Title: Compounds identified in unseasoned salmon

A salmon food sample, prepared without spice, was extracted with ethanol. The extract was analysed by reversed-phase liquid chromatography with tandem mass spectrometry in positive ion mode. Compounds were named by matching fragment spectra to reference libraries, so only a few metabolites are covered.

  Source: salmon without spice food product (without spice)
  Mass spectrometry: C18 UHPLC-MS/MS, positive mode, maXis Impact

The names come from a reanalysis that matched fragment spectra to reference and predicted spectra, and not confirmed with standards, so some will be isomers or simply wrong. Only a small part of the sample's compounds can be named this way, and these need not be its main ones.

  Anserine
  Glycerophosphocholine
  Phenylalanine
  Tryptophan

Anserine, a histidine dipeptide that is especially abundant in salmonid fish muscle, is identified. Glycerophosphocholine is a common breakdown product of membrane phosphatidylcholine.